Title: Saccharomyces cerevisiae Altered inheritance of mitochondria protein 3 (AIM3) [P38266]

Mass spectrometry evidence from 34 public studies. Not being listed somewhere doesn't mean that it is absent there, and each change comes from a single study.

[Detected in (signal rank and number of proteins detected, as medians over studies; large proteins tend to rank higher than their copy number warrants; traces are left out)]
- meiotic cells  rank 1600 of 2600 (1 study)
- colonies  rank 1700 of 2500 (1 study)
- cultured cells  rank 2300 of 4000 (26 studies, middle half 2000 to 2500)

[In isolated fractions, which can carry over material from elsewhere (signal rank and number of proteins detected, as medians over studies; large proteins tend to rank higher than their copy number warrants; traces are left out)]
- cultured cells, 78,000 g pellet  rank 200 of 2800 (1 study)
- cultured cells, 12,000 g pellet  rank 420 of 3600 (1 study)
- cultured cells, 24,000 g pellet  rank 420 of 3400 (1 study)
- cultured cells, 6,000 g pellet  rank 670 of 4000 (1 study)
- cultured cells, 1,000 g pellet  rank 760 of 3900 (1 study)
- cultured cells, cytosol  rank 640 of 2600 (1 study)
- cultured cells, 3,000 g pellet  rank 950 of 3900 (1 study)

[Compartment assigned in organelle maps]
- actin-associated (UniProt gives membrane raft)  yeast cells
- actin cytoskeleton (UniProt gives membrane raft)  yeast cells

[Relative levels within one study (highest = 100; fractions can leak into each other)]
- fractions of cultured cells: 30 kDa filter retentate 100, 50 kDa filter retentate 46, 100 kDa filter retentate 16
- fractions of cultured cells: 78,000 g pellet 100, 12,000 g pellet 75, 24,000 g pellet 61, 3,000 g pellet 56, down to cytosol 35

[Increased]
- wild-type Saccharomyces cerevisiae cells grown in SCD medium; tunicamycin (4 h) vs untreated: 1.8x (n=4)
- exponentially growing Saccharomyces cerevisiae W303 cells in YEPD medium at 25 °C; ubc4 deletion vs wild type: 1.4x (n=3)
- whole-cell homogenate of Saccharomyces cerevisiae (strain SSY122) cells grown in SCD medium; 8 mM DTT (2 h) vs untreated: 2.3x (n=3)
- haploid Saccharomyces cerevisiae cells grown in SCD medium; prior heat shock vs no heat shock, 1 h glucose starvation: 1.7x (n=4)
- haploid Saccharomyces cerevisiae cells grown in SCD medium; prior heat shock vs no heat shock, 20 h glucose starvation: 1.9x (n=4)
- mitochondria isolated from Saccharomyces cerevisiae YPH499 cells; Sam37 S194E,S199E,T201E phosphomimetic mutant vs wild type, both at 37 °C: 1.7x (n=4)

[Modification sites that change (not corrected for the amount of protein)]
- S463 phosphorylation (P38266): Saccharomyces cerevisiae cells grown in synthetic dextrose complete medium; rapamycin for 1 h vs untreated, in npr1 deletion cells: 1.6x higher (n=3)
- S476 phosphorylation (P38266): Saccharomyces cerevisiae BY4741 cells; starvation vs exponential growth: 2.4x higher (n=2)
- S482 phosphorylation (P38266): Saccharomyces cerevisiae cells grown in SD medium; 8 days of starvation vs exponential growth, both untreated: quantified only in day 8 untreated (n=3)
- S482 phosphorylation (P38266): Saccharomyces cerevisiae BY4741 cells; starvation vs exponential growth: 11x higher (n=2)
- S608 phosphorylation (P38266): Saccharomyces cerevisiae cells grown in synthetic dextrose complete medium; rim15 deletion vs wild type, both treated with rapamycin for 1 h: 2.1x higher (n=3)
- S608 phosphorylation (P38266): W303 Saccharomyces cerevisiae cells synchronized in G1 with alpha factor and released; nocodazole mitotic arrest (90 min) vs early S-phase (30 min) after release from G1: 2.5x lower (n=3)
- S64 phosphorylation (P38266): Saccharomyces cerevisiae BY4741 cells; starvation vs exponential growth: 2.6x higher (n=2)
- S667 phosphorylation (P38266): Saccharomyces cerevisiae wild-type cells grown in synthetic dextrose complete medium; nitrogen starvation vs exponential growth, wild type: 1.9x lower (n=6)
- S669 phosphorylation (P38266): Saccharomyces cerevisiae cells grown in SD medium; heat shock vs exponential growth, both untreated: 2.7x lower (n=3)
- S669 phosphorylation (P38266): Saccharomyces cerevisiae wild-type cells grown in synthetic dextrose complete medium; nitrogen starvation vs exponential growth, wild type: 1.7x higher (n=6)
- S750 phosphorylation (P38266): Saccharomyces cerevisiae cells grown in SD medium; 8 days of starvation vs exponential growth, both untreated: quantified only in day 8 untreated (n=3)
- S750 phosphorylation (P38266): Saccharomyces cerevisiae BY4741 cells; starvation vs exponential growth: 5.8x higher (n=2)
- S843 phosphorylation (P38266): Saccharomyces cerevisiae cells grown in SD medium; 8 days of starvation vs exponential growth, both untreated: 3.1x higher (n=3)
- S847 phosphorylation (P38266): Saccharomyces cerevisiae cells grown in SD medium; 8 days of starvation vs exponential growth, both untreated: quantified only in day 8 untreated (n=3)
- S847 phosphorylation (P38266): Saccharomyces cerevisiae cells grown in SD medium; heat shock vs exponential growth, both untreated: quantified only in heat shock untreated (n=3)
- S859 phosphorylation (P38266): Saccharomyces cerevisiae BY4741 cells; starvation vs exponential growth: 4.4x higher (n=2)
- S868 phosphorylation (P38266): Saccharomyces cerevisiae cells grown in SD medium; 8 days of starvation vs exponential growth, both untreated: 6.7x higher (n=3)
- S868 phosphorylation (P38266): Saccharomyces cerevisiae BY4741 cells; starvation vs exponential growth: 3.6x higher (n=2)
- S919 phosphorylation (P38266): Saccharomyces cerevisiae cells grown in synthetic dextrose complete medium; rapamycin for 1 h vs untreated, in npr1 deletion cells: 1.9x higher (n=3)
- T471 phosphorylation (P38266): Saccharomyces cerevisiae cells grown in synthetic dextrose complete medium; rapamycin for 1 h vs untreated, in npr1 deletion cells: 1.5x higher (n=3)
- T805 phosphorylation (P38266): Saccharomyces cerevisiae BY4741 cells; starvation vs exponential growth: 4.8x higher (n=2)
- T861 phosphorylation (P38266): Saccharomyces cerevisiae cells grown in SD medium; 8 days of starvation vs exponential growth, both untreated: 5.6x higher (n=3)
- T861 phosphorylation (P38266): Saccharomyces cerevisiae BY4741 cells; starvation vs exponential growth: 2.2x higher (n=2)